**Rattus norvegicus Cstf1 – Cleavage stimulation factor subunit 1**

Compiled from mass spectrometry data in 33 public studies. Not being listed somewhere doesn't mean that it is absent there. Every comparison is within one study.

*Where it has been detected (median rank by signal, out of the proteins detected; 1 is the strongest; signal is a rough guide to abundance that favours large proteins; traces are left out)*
- thymus: no. 1300 of 3800 (1 study)
- astrocytes: no. 1600 of 3700 (1 study)
- heart primordium: no. 2400 of 7200 (1 study)
- oligodendrocyte precursor cells: no. 1700 of 3400 (1 study)
- R28 cells: no. 1900 of 4200 (1 study)
- bone marrow mesenchymal stromal cells: no. 2500 of 7300 (1 study)
- INS-1E cells: no. 3000 of 10000 (1 study)
- primitive heart tube: no. 2600 of 7100 (1 study)
- cardiomyocytes: no. 2400 of 5500 (1 study)
- NR8383 cells: no. 2500 of 6000 (1 study)
- RCS cells: no. 1900 of 3400 (1 study)
- testis: no. 2100 of 4200 (2 studies, 1800 to 2500)
- spleen: no. 1700 of 2600 (1 study)
- atrial cardiomyocytes: no. 2200 of 4400 (1 study)
- INS-1 cells: no. 2500 of 5000 (1 study)
- INS-1 832/13 cells: no. 2100 of 3200 (1 study)
- liver: no. 2800 of 4600 (3 studies, 2300 to 3600)
- PC12 cells: no. 2600 of 3900 (1 study)
- prostate: no. 2700 of 3900 (1 study)
- heart: no. 3600 of 6500 (2 studies, 3500 to 3800)
- cultured neuronal cells: no. 3600 of 6300 (1 study)
- cortical neurons: no. 3200 of 4700 (1 study)
- spinal cord: no. 3700 of 6000 (2 studies, 3300 to 4000)
- frontal cortex: no. 3700 of 5800 (2 studies, 3100 to 4400)
- kidney tubules: no. 4000 of 5900 (1 study)
- neurointermediate lobe of pituitary: no. 5000 of 7400 (2 studies, 4700 to 5400)
- hippocampus: no. 5100 of 7300 (2 studies, 3900 to 6200)

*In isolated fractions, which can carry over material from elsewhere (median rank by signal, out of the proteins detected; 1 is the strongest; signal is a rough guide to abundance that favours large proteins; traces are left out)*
- forebrain, nucleus: no. 160 of 850 (1 study)
- INS-1E cells, nucleus: no. 840 of 9300 (1 study)

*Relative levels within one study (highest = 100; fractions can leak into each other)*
- fractions of INS-1E cells: nucleus 100, whole 12, membranes 10, cytoplasm 3

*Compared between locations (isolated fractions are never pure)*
- cytoplasm vs total lysate — Rattus norvegicus INS-1E cells — 6.3x lower (n=3)
- nucleus vs total lysate — Rattus norvegicus INS-1E cells — 7.7x higher (n=3)
- testis vs kidney — Rattus norvegicus — 3.6x higher (n=4)